**Rattus norvegicus V-type proton ATPase subunit G (Atp6v1g3)**

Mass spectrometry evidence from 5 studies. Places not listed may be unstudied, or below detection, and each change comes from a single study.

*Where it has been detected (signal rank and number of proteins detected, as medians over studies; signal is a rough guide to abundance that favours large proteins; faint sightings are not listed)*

* kidney tubules; rank 1200 of 5900 (1 study)
* kidney; rank 2000 of 6200 (4 studies, 1700 to 2400)
* glomerulus; rank 2400 of 6200 (1 study)

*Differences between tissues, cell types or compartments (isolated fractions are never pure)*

* lung vs kidney — Rattus norvegicus — quantified only in kidney (n=4)
* testis vs kidney — Rattus norvegicus — quantified only in kidney (n=4)